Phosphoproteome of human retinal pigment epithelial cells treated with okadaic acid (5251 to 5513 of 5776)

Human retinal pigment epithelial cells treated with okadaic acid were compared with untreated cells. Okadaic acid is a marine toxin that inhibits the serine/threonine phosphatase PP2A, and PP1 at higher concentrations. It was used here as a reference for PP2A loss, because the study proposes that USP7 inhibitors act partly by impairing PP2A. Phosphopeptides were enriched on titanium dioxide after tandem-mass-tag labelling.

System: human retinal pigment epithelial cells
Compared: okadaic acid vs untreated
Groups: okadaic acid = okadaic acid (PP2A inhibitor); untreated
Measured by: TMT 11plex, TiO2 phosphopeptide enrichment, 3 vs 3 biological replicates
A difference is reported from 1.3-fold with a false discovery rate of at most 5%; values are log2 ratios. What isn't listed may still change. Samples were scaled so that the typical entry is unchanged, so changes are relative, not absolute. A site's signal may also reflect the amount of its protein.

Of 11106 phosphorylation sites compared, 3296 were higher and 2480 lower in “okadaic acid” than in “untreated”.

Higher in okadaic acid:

| Gene | Residue | Accession | Protein | Log2 ratio |
| --- | --- | --- | --- | --- |
| AHNAK2 | S297 | Q8IVF2 | Protein AHNAK2 | +0.6 |
| RPS28 | S23 | P62857 | Small ribosomal subunit protein eS28 | +0.6 |
| RBM7 | S204 | Q9Y580 | RNA-binding protein 7 | +0.6 |
| HUWE1 | S1368 | Q7Z6Z7 | E3 ubiquitin-protein ligase HUWE1 | +0.6 |
| MED1 | T1057 | Q15648 | Mediator of RNA polymerase II transcription subunit 1 | +0.6 |
| SF3B1 | T223 | O75533 | Splicing factor 3B subunit 1 | +0.6 |
| PNN | S66 | Q9H307 | Pinin | +0.6 |
| TMUB1 | T71 | Q9BVT8 | Transmembrane and ubiquitin-like domain-containing protein 1 | +0.6 |
| NCAPD2 | S1310 | Q15021 | Condensin complex subunit 1 | +0.6 |
| ARK2N | S66 | Q96B23 | Protein ARK2N | +0.5 |
| PRKD2 | S225 | Q9BZL6 | Serine/threonine-protein kinase D2 | +0.5 |
| MEPCE | S152 | Q7L2J0 | 7SK snRNA methylphosphate capping enzyme | +0.5 |
| DSG2 | S703 | Q14126 | Desmoglein-2 | +0.5 |
| FAM98A | S285 | Q8NCA5 | Protein FAM98A | +0.5 |
| TCEA1 | S135 | P23193 | Transcription elongation factor A protein 1 | +0.5 |
| PTPN14 | T323 | Q15678 | Tyrosine-protein phosphatase non-receptor type 14 | +0.5 |
| SUMO3/SUMO4/SUMO2 | S27 | P55854 | Small ubiquitin-related modifier 3 | +0.5 |
| DNMBP | S324 | Q6XZF7 | Dynamin-binding protein | +0.5 |
| MARCKSL1 | T148 | P49006 | MARCKS-related protein | +0.5 |
| BRPF3 | S900 | Q9ULD4 | Bromodomain and PHD finger-containing protein 3 | +0.5 |
| KIAA1143 | S115 | Q96AT1 | Uncharacterized protein KIAA1143 | +0.5 |
| SMTN | T351 | P53814 | Smoothelin | +0.5 |
| PPP1R18 | S308 | Q6NYC8 | Phostensin | +0.5 |
| TAF15 | S228 | Q92804 | TATA-binding protein-associated factor 2N | +0.5 |
| TWF1 | T349 | Q12792 | Twinfilin-1 | +0.5 |
| NIBAN2 | S691 | Q96TA1 | Protein Niban 2 | +0.5 |
| MLPH | S337 | Q9BV36 | Melanophilin | +0.5 |
| LIMA1 | S583 | Q9UHB6 | LIM domain and actin-binding protein 1 | +0.5 |
| AHNAK | S18 | Q09666 | Neuroblast differentiation-associated protein AHNAK | +0.5 |
| YTHDF2 | S39 | Q9Y5A9 | YTH domain-containing family protein 2 | +0.5 |
| PRKD1 | S549 | Q15139 | Serine/threonine-protein kinase D1 | +0.5 |
| TNS1 | S1228 | Q9HBL0 | Tensin-1 | +0.5 |
| FKBP15 | S346 | Q5T1M5 | FK506-binding protein 15 | +0.5 |
| PLCG1 | S1263 | P19174 | 1-phosphatidylinositol 4,5-bisphosphate phosphodiesterase gamma-1 | +0.5 |
| BIRC2 | S557 | Q13490 | Baculoviral IAP repeat-containing protein 2 | +0.5 |
| ARHGAP5 | S590 | Q13017 | Rho GTPase-activating protein 5 | +0.5 |
| AHNAK | S110 | Q09666 | Neuroblast differentiation-associated protein AHNAK | +0.5 |
| CEP170 | T395 | Q5SW79 | Centrosomal protein of 170 kDa | +0.5 |
| TARS1 | S70 | P26639 | Threonine--tRNA ligase 1, cytoplasmic | +0.5 |
| SPECC1 | S847 | Q5M775 | Cytospin-B | +0.5 |
| DDX17 | S672 | Q92841 | Probable ATP-dependent RNA helicase DDX17 | +0.5 |
| PSMD1 | T273 | Q99460 | 26S proteasome non-ATPase regulatory subunit 1 | +0.5 |
| TRIM28 | S471 | Q13263 | Transcription intermediary factor 1-beta | +0.5 |
| WEE1 | T190 | P30291 | Wee1-like protein kinase | +0.5 |
| ALDOA | T52 | P04075 | Fructose-bisphosphate aldolase A | +0.5 |
| HNRNPA0 | S280 | Q13151 | Heterogeneous nuclear ribonucleoprotein A0 | +0.5 |
| REPS1 | S736 | Q96D71 | RalBP1-associated Eps domain-containing protein 1 | +0.5 |
| CFL1 | S24 | P23528 | Cofilin-1 | +0.5 |
| TRIO/KALRN | S1779 | O75962 | Triple functional domain protein | +0.5 |
| PARVA | T3 | Q9NVD7 | Alpha-parvin | +0.5 |
| PRRC2A | S759 | P48634 | Protein PRRC2A | +0.5 |
| TJP1 | S212 | Q07157 | Tight junction protein 1 | +0.5 |
| FNBP4 | T517 | Q8N3X1 | Formin-binding protein 4 | +0.5 |
| RPP30 | S251 | P78346 | Ribonuclease P protein subunit p30 | +0.5 |
| AKIRIN2 | S18 | Q53H80 | Akirin-2 | +0.5 |
| CENPE | S2649 and/or S2651 | Q02224 | Centromere-associated protein E | +0.5 |
| ACIN1 | S551 | Q9UKV3 | Apoptotic chromatin condensation inducer in the nucleus | +0.5 |
| DENND5B | S178 | Q6ZUT9 | DENN domain-containing protein 5B | +0.5 |
| AFAP1 | S548 | Q8N556 | Actin filament-associated protein 1 | +0.5 |
| MICAL3 | S1310 | Q7RTP6 | [F-actin]-monooxygenase MICAL3 | +0.5 |
| LARP1 | T782 | Q6PKG0 | La-related protein 1 | +0.5 |
| AKAP10 | S52 | O43572 | A-kinase anchor protein 10, mitochondrial | +0.5 |
| GNL3L | S465 | Q9NVN8 | Guanine nucleotide-binding protein-like 3-like protein | +0.5 |
| LRRFIP1 | S618 | Q32MZ4 | Leucine-rich repeat flightless-interacting protein 1 | +0.5 |
| RECQL | S597 | P46063 | ATP-dependent DNA helicase Q1 | +0.5 |
| DST | S2671 | Q03001 | Dystonin | +0.5 |
| GTF3C4 | S19 | Q9UKN8 | General transcription factor 3C polypeptide 4 | +0.5 |
| CTNNA1/CTNNA2 | S655 | P35221 | Catenin alpha-1 | +0.5 |
| SPECC1L | S113 | Q69YQ0 | Cytospin-A | +0.5 |
| DSP | S1708 | P15924 | Desmoplakin | +0.5 |
| KIAA1671 | S128 | Q9BY89 | Uncharacterized protein KIAA1671 | +0.5 |
| SCAMP2 | S320 | O15127 | Secretory carrier-associated membrane protein 2 | +0.5 |
| FERMT2 | S666 | Q96AC1 | Fermitin family homolog 2 | +0.5 |
| SLAIN2 | S63 | Q9P270 | SLAIN motif-containing protein 2 | +0.5 |
| H1-4/H1-3 | S36 | P10412 | Histone H1.4 | +0.5 |
| LUZP1 | S440 | Q86V48 | Leucine zipper protein 1 | +0.5 |
| CD276 | S525 | Q5ZPR3 | CD276 antigen | +0.5 |
| CDR2 | S344 | Q01850 | Cerebellar degeneration-related protein 2 | +0.5 |
| AHNAK2 | S447 | Q8IVF2 | Protein AHNAK2 | +0.5 |
| POLD1 | S892 | P28340 | DNA polymerase delta catalytic subunit | +0.5 |
| NIBAN2 | S696 | Q96TA1 | Protein Niban 2 | +0.5 |
| NUP153 | S334 | P49790 | Nuclear pore complex protein Nup153 | +0.5 |
| RBM14 | S623 | Q96PK6 | RNA-binding protein 14 | +0.5 |
| FARP1 | T24 | Q9Y4F1 | FERM, ARHGEF and pleckstrin domain-containing protein 1 | +0.5 |
| UBAP2 | S254 | Q5T6F2 | Ubiquitin-associated protein 2 | +0.5 |
| CDK17 | S165 | Q00537 | Cyclin-dependent kinase 17 | +0.5 |
| SCRIB | S853 | Q14160 | Protein scribble homolog | +0.5 |
| PRRX1 | S21 | P54821 | Paired mesoderm homeobox protein 1 | +0.5 |
| EXOC2 | T440 | Q96KP1 | Exocyst complex component 2 | +0.5 |
| BCAR3 | S383 | O75815 | Breast cancer anti-estrogen resistance protein 3 | +0.5 |
| SASH1 | T1030 and/or S1031 | O94885 | SAM and SH3 domain-containing protein 1 | +0.5 |
| CKAP2L | S287 | Q8IYA6 | Cytoskeleton-associated protein 2-like | +0.5 |
| PCNT | S2477 | O95613 | Pericentrin | +0.5 |
| ZYX | S344 | Q15942 | Zyxin | +0.5 |
| BAZ1B | S189 | Q9UIG0 | Tyrosine-protein kinase BAZ1B | +0.5 |
| SCML2 | S590 | Q9UQR0 | Sex comb on midleg-like protein 2 | +0.5 |
| TRIR | S114 | Q9BQ61 | Telomerase RNA component interacting RNase | +0.5 |
| PCM1 | S1231 | Q15154 | Pericentriolar material 1 protein | +0.5 |
| RANBP2 | T1396 | P49792 | E3 SUMO-protein ligase RanBP2 | +0.5 |
| RIF1 | S1616 | Q5UIP0 | Telomere-associated protein RIF1 | +0.5 |
| NUFIP2 | S629 | Q7Z417 | FMR1-interacting protein NUFIP2 | +0.5 |
| RANBP2 | S1640 | P49792 | E3 SUMO-protein ligase RanBP2 | +0.5 |
| AHNAK2 | S4022 | Q8IVF2 | Protein AHNAK2 | +0.5 |
| POLR3C | S204 | Q9BUI4 | DNA-directed RNA polymerase III subunit RPC3 | +0.5 |
| RBM10 | S710 | P98175 | RNA-binding protein 10 | +0.5 |
| RAB11FIP5 | S283 | Q9BXF6 | Rab11 family-interacting protein 5 | +0.5 |
| ARHGAP22 | S372 | Q7Z5H3 | Rho GTPase-activating protein 22 | +0.5 |
| TBC1D25 | S506 | Q3MII6 | TBC1 domain family member 25 | +0.5 |
| MKI67 | S130 | P46013 | Proliferation marker protein Ki-67 | +0.5 |
| PIK3C2A | S259 | O00443 | Phosphatidylinositol 4-phosphate 3-kinase C2 domain-containing subunit alpha | +0.5 |
| TRMT5 | T494 | Q32P41 | tRNA (guanine(37)-N(1))-methyltransferase | +0.5 |
| ETV6 | S271 | P41212 | Transcription factor ETV6 | +0.5 |
| PPP1R18 | T199 | Q6NYC8 | Phostensin | +0.5 |
| PLEKHA5 | S933 | Q9HAU0 | Pleckstrin homology domain-containing family A member 5 | +0.5 |
| PLEKHF2 | S226 | Q9H8W4 | Pleckstrin homology domain-containing family F member 2 | +0.5 |
| IRF2BP2 | S318 | Q7Z5L9 | Interferon regulatory factor 2-binding protein 2 | +0.5 |
| XRCC6 | S324 | P12956 | X-ray repair cross-complementing protein 6 | +0.5 |
| AKAP9 | T3477 | Q99996 | A-kinase anchor protein 9 | +0.5 |
| MIDEAS | S996 | Q6PJG2 | Mitotic deacetylase-associated SANT domain protein | +0.5 |
| HOMER3 | S256 | Q9NSC5 | Homer protein homolog 3 | +0.5 |
| EIF4B | S406 | P23588 | Eukaryotic translation initiation factor 4B | +0.5 |
| CPSF6 | T407 | Q16630 | Cleavage and polyadenylation specificity factor subunit 6 | +0.5 |
| SMG1 | S34 | Q96Q15 | Serine/threonine-protein kinase SMG1 | +0.5 |
| RPL27A | S68 | P46776 | Large ribosomal subunit protein uL15 | +0.5 |
| HDLBP | T28 | Q00341 | Vigilin | +0.5 |
| STAU2 | S416 | Q9NUL3 | Double-stranded RNA-binding protein Staufen homolog 2 | +0.5 |
| BCLAF1 | S414 | Q9NYF8 | Bcl-2-associated transcription factor 1 | +0.5 |
| PAPOLG | S708 | Q9BWT3 | Poly(A) polymerase gamma | +0.5 |
| EDC3 | S148 | Q96F86 | Enhancer of mRNA-decapping protein 3 | +0.5 |
| DIP2B | S53 | Q9P265 | Disco-interacting protein 2 homolog B | +0.5 |
| LARP1 | T530 | Q6PKG0 | La-related protein 1 | +0.5 |
| PLEKHG3 | S485 | A1L390 | Pleckstrin homology domain-containing family G member 3 | +0.5 |
| CDC42EP1 | S180 | Q00587 | Cdc42 effector protein 1 | +0.5 |
| EIF5B | T301 | O60841 | Eukaryotic translation initiation factor 5B | +0.5 |
| MYLK | S299 | Q15746 | Myosin light chain kinase, smooth muscle | +0.5 |
| UTP14A | S52 | Q9BVJ6 | U3 small nucleolar RNA-associated protein 14 homolog A | +0.5 |
| ECT2 | T373 | Q9H8V3 | Protein ECT2 | +0.5 |
| HDLBP | S152 | Q00341 | Vigilin | +0.5 |
| GTF2B | S92 | Q00403 | Transcription initiation factor IIB | +0.5 |
| LYAR | S276 | Q9NX58 | Cell growth-regulating nucleolar protein | +0.5 |
| TGS1 | S445 | Q96RS0 | Trimethylguanosine synthase | +0.5 |
| SSR1 | S281 | P43307 | Translocon-associated protein subunit alpha | +0.5 |
| PPP2R5D | S573 | Q14738 | Serine/threonine-protein phosphatase 2A 56 kDa regulatory subunit delta isoform | +0.5 |
| PNN | S658 | Q9H307 | Pinin | +0.5 |
| CALU | S44 | O43852 | Calumenin | +0.5 |
| DOCK7 | S2129 | Q96N67 | Dedicator of cytokinesis protein 7 | +0.5 |
| CLTA | S109 | P09496 | Clathrin light chain A | +0.5 |
| SERF2 | S19 | P84101 | Small EDRK-rich factor 2 | +0.5 |
| NCOA5 | S381 | Q9HCD5 | Nuclear receptor coactivator 5 | +0.5 |
| H1-10 | S2 | Q92522 | Histone H1.10 | +0.5 |
| LUZP1 | S573 | Q86V48 | Leucine zipper protein 1 | +0.5 |
| CCT3 | S252 | P49368 | T-complex protein 1 subunit gamma | +0.5 |
| STRN | S376 | O43815 | Striatin | +0.5 |
| EIF4ENIF1 | S5 | Q9NRA8 | Eukaryotic translation initiation factor 4E transporter | +0.5 |
| NUMA1 | S1789 | Q14980 | Nuclear mitotic apparatus protein 1 | +0.5 |
| POLA2 | T130 | Q14181 | DNA polymerase alpha subunit B | +0.5 |
| RANBP2 | T1644 | P49792 | E3 SUMO-protein ligase RanBP2 | +0.5 |
| CDKN1A | S130 | P38936 | Cyclin-dependent kinase inhibitor 1 | +0.5 |
| USP5 | T623 | P45974 | Ubiquitin carboxyl-terminal hydrolase 5 | +0.5 |
| NFX1 | S123 | Q12986 | Transcriptional repressor NF-X1 | +0.5 |
| AMMECR1L | S74 | Q6DCA0 | AMMECR1-like protein | +0.5 |
| KNL1 | S1076 | Q8NG31 | Outer kinetochore KNL1 complex subunit KNL1 | +0.5 |
| AHNAK | S332 | Q09666 | Neuroblast differentiation-associated protein AHNAK | +0.5 |
| TAF15 | S438 | Q92804 | TATA-binding protein-associated factor 2N | +0.5 |
| RBMX/RBMXL1 | S326 | P38159 | RNA-binding motif protein, X chromosome | +0.5 |
| IFI16 | S670 | Q16666 | Gamma-interferon-inducible protein 16 | +0.5 |
| ZFP36L1 | S54 | Q07352 | mRNA decay activator protein ZFP36L1 | +0.5 |
| PHLDB1 | S419 | Q86UU1 | Pleckstrin homology-like domain family B member 1 | +0.5 |
| ALKBH5 | S384 | Q6P6C2 | RNA demethylase ALKBH5 | +0.5 |
| CDC42EP3 | S100 | Q9UKI2 | Cdc42 effector protein 3 | +0.5 |
| PRRC2B | S1185 | Q5JSZ5 | Protein PRRC2B | +0.5 |
| NUFIP2 | S655 | Q7Z417 | FMR1-interacting protein NUFIP2 | +0.5 |
| WIZ | S1127 | O95785 | Protein Wiz | +0.5 |
| ANXA2/ANXA2P2 | S12 | P07355 | Annexin A2 | +0.5 |
| LPCAT2 | S34 | Q7L5N7 | Lysophosphatidylcholine acyltransferase 2 | +0.5 |
| CCDC9 | S376 | Q9Y3X0 | Coiled-coil domain-containing protein 9 | +0.5 |
| PRRC2A | S456 | P48634 | Protein PRRC2A | +0.5 |
| CCNY | S25 | Q8ND76 | Cyclin-Y | +0.5 |
| EIF4B | S409 | P23588 | Eukaryotic translation initiation factor 4B | +0.5 |
| KIDINS220 | S882 | Q9ULH0 | Kinase D-interacting substrate of 220 kDa | +0.5 |
| PYGB | S8 | P11216 | Glycogen phosphorylase, brain form | +0.5 |
| NOSIP | S107 | Q9Y314 | Nitric oxide synthase-interacting protein | +0.5 |
| PRKDC | T2638 | P78527 | DNA-dependent protein kinase catalytic subunit | +0.5 |
| ANAPC1 | S377 | Q9H1A4 | Anaphase-promoting complex subunit 1 | +0.5 |
| REPS1 | S272 | Q96D71 | RalBP1-associated Eps domain-containing protein 1 | +0.5 |
| MYO9B | S1281 | Q13459 | Unconventional myosin-IXb | +0.5 |
| BET1L | S9 | Q9NYM9 | BET1-like protein | +0.5 |
| ASAP1 | S1044 | Q9ULH1 | Arf-GAP with SH3 domain, ANK repeat and PH domain-containing protein 1 | +0.5 |
| RC3H2 | S1119 | Q9HBD1 | Roquin-2 | +0.5 |
| RAMAC | S86 | Q9BTL3 | RNA guanine-N7 methyltransferase activating subunit | +0.5 |
| PTPN14 | S839 | Q15678 | Tyrosine-protein phosphatase non-receptor type 14 | +0.5 |
| SEC16A | S2073 | O15027 | Protein transport protein Sec16A | +0.5 |
| DUS2 | S488 | Q9NX74 | tRNA-dihydrouridine(20) synthase [NAD(P)+]-like | +0.5 |
| PACS1 | S430 | Q6VY07 | Phosphofurin acidic cluster sorting protein 1 | +0.5 |
| CDCA3 | S87 | Q99618 | Cell division cycle-associated protein 3 | +0.5 |
| ZNF318 | S1420 | Q5VUA4 | Zinc finger protein 318 | +0.5 |
| PI4KB | S511 | Q9UBF8 | Phosphatidylinositol 4-kinase beta | +0.5 |
| CDK11B/CDK11A | S43 | P21127 | Cyclin-dependent kinase 11B | +0.5 |
| ZC3H13 | S1230 and/or S1232 | Q5T200 | Zinc finger CCCH domain-containing protein 13 | +0.5 |
| PTPN2 | S298 | P17706 | Tyrosine-protein phosphatase non-receptor type 2 | +0.5 |
| RPL26/RPL26L1 | S31 | P61254 | Large ribosomal subunit protein uL24 | +0.5 |
| FSD1 | T311 and/or S317 | Q9BTV5 | Fibronectin type III and SPRY domain-containing protein 1 | +0.5 |
| ABCF1 | S285 | Q8NE71 | ATP-binding cassette sub-family F member 1 | +0.5 |
| ARHGAP12 | S165 | Q8IWW6 | Rho GTPase-activating protein 12 | +0.5 |
| BTF3 | T182 | P20290 | Transcription factor BTF3 | +0.5 |
| USP15 | S630 | Q9Y4E8 | Ubiquitin carboxyl-terminal hydrolase 15 | +0.5 |
| UBA1 | S816 and/or S820 | P22314 | Ubiquitin-like modifier-activating enzyme 1 | +0.5 |
| BAG3 | T285 | O95817 | BAG family molecular chaperone regulator 3 | +0.5 |
| RELCH | S186 | Q9P260 | RAB11-binding protein RELCH | +0.5 |
| KIAA1671 | S1800 | Q9BY89 | Uncharacterized protein KIAA1671 | +0.5 |
| ARHGAP22 | S359 | Q7Z5H3 | Rho GTPase-activating protein 22 | +0.5 |
| TNS3 | S660 | Q68CZ2 | Tensin-3 | +0.5 |
| GBF1 | S1312 | Q92538 | Golgi-specific brefeldin A-resistance guanine nucleotide exchange factor 1 | +0.5 |
| BRD4 | S1117 | O60885 | Bromodomain-containing protein 4 | +0.5 |
| MID1 | S92 | O15344 | E3 ubiquitin-protein ligase Midline-1 | +0.5 |
| RBM6 | S1022 | P78332 | RNA-binding protein 6 | +0.5 |
| ITPRID2 | S746 | P28290 | Protein ITPRID2 | +0.5 |
| TNS1 | S1418 | Q9HBL0 | Tensin-1 | +0.5 |
| AHNAK2 | S466 | Q8IVF2 | Protein AHNAK2 | +0.5 |
| AHNAK2 | S2940 | Q8IVF2 | Protein AHNAK2 | +0.5 |
| RPS10/RPS10P5 | T148 | P46783 | Small ribosomal subunit protein eS10 | +0.5 |
| NCOA7 | S89 | Q8NI08 | Nuclear receptor coactivator 7 | +0.5 |
| ITPR3 | S942 | Q14573 | Inositol 1,4,5-trisphosphate-gated calcium channel ITPR3 | +0.5 |
| HSPA1B/HSPA1A | S631 | P0DMV9 | Heat shock 70 kDa protein 1B | +0.5 |
| CLIP1 | S204 | P30622 | CAP-Gly domain-containing linker protein 1 | +0.5 |
| SLC7A11 | T9 | Q9UPY5 | Cystine/glutamate transporter | +0.5 |
| CARMIL1 | S1331 | Q5VZK9 | F-actin-uncapping protein LRRC16A | +0.5 |
| PLEKHA5 | S607 and/or S610 | Q9HAU0 | Pleckstrin homology domain-containing family A member 5 | +0.5 |
| PPP2R5C | S497 | Q13362 | Serine/threonine-protein phosphatase 2A 56 kDa regulatory subunit gamma isoform | +0.5 |
| BAG3 | S283 | O95817 | BAG family molecular chaperone regulator 3 | +0.5 |
| PRRC2C | T2693 | Q9Y520 | Protein PRRC2C | +0.5 |
| PDHA1/PDHA2 | S300 | P08559 | Pyruvate dehydrogenase E1 component subunit alpha, somatic form, mitochondrial | +0.5 |
| EEF1D | S86 | P29692 | Elongation factor 1-delta | +0.5 |
| RBL1 | T369 | P28749 | Retinoblastoma-like protein 1 | +0.5 |
| SH3RF1 | S532 | Q7Z6J0 | E3 ubiquitin-protein ligase SH3RF1 | +0.5 |
| OSBPL3 | S200 | Q9H4L5 | Oxysterol-binding protein-related protein 3 | +0.5 |
| EPB41L2 | S58 | O43491 | Band 4.1-like protein 2 | +0.5 |
| ZNF318 | Y794 and/or Y797 | Q5VUA4 | Zinc finger protein 318 | +0.5 |
| SMC5 | S25 | Q8IY18 | Structural maintenance of chromosomes protein 5 | +0.5 |
| SLAIN2 | S43 | Q9P270 | SLAIN motif-containing protein 2 | +0.5 |
| ARHGAP29 | S1185 | Q52LW3 | Rho GTPase-activating protein 29 | +0.5 |
| PALM2AKAP2 | S624 | Q9Y2D5 | PALM2-AKAP2 fusion protein | +0.5 |
| GIT1 | Y598 | Q9Y2X7 | ARF GTPase-activating protein GIT1 | +0.5 |
| GIT1 | S596 | Q9Y2X7 | ARF GTPase-activating protein GIT1 | +0.5 |
| RBM6 | S1103 | P78332 | RNA-binding protein 6 | +0.5 |
| AHNAK | S41 | Q09666 | Neuroblast differentiation-associated protein AHNAK | +0.5 |
| AHNAK2 | S332 | Q8IVF2 | Protein AHNAK2 | +0.5 |
| N4BP1 | T242 | O75113 | NEDD4-binding protein 1 | +0.5 |
| NOP56 | S511 | O00567 | Nucleolar protein 56 | +0.5 |
| PARD3 | S1261 | Q8TEW0 | Partitioning defective 3 homolog | +0.5 |
| BAZ1B | S347 | Q9UIG0 | Tyrosine-protein kinase BAZ1B | +0.5 |
| ARFGAP2 | S433 | Q8N6H7 | ADP-ribosylation factor GTPase-activating protein 2 | +0.5 |
| PRKDC | S2624 | P78527 | DNA-dependent protein kinase catalytic subunit | +0.5 |
| SMTN | S514 | P53814 | Smoothelin | +0.5 |
| TSC2 | S939 | P49815 | Tuberin | +0.5 |
| NBAS | S1937 | A2RRP1 | NBAS subunit of NRZ tethering complex | +0.5 |
| MTMR6 | S589 | Q9Y217 | Phosphatidylinositol-3,5-bisphosphate 3-phosphatase MTMR6 | +0.5 |
| AHNAK2 | T298 | Q8IVF2 | Protein AHNAK2 | +0.5 |
| MTMR4 | S8 | Q9NYA4 | Phosphatidylinositol-3,5-bisphosphate 3-phosphatase MTMR4 | +0.5 |
| DOCK7 | S30 | Q96N67 | Dedicator of cytokinesis protein 7 | +0.5 |
| EPS8L2 | S693 | Q9H6S3 | Epidermal growth factor receptor kinase substrate 8-like protein 2 | +0.5 |
| FLNA | S2152 | P21333 | Filamin-A | +0.5 |
| ILF3 | S190 | Q12906 | Interleukin enhancer-binding factor 3 | +0.5 |